# Hydroxymethylphosphonic acid

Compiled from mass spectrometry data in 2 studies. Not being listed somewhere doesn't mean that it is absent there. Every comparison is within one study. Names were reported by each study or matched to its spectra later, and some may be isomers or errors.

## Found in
  feces (Mus musculus) | 1 study
  cultured cells (Trypanosoma brucei brucei) | 1 study

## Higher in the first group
  cultured bloodstream-form Trypanosoma brucei brucei strain 427 cells | MIPS15 (1 µM, 5 h) vs DMSO | 1.8x (n=4)
  feces of female C57BL/6J mice bearing subcutaneous tumors | high-cellulose purified diet with 1.9% inulin vs low-fiber purified diet, both with anti-PD-1 | 2.8x (n=6)
  feces of female C57BL/6J mice bearing subcutaneous tumors | high-cellulose purified diet with 8% inulin vs low-fiber purified diet, both with anti-PD-1 | 3.2x (n=6)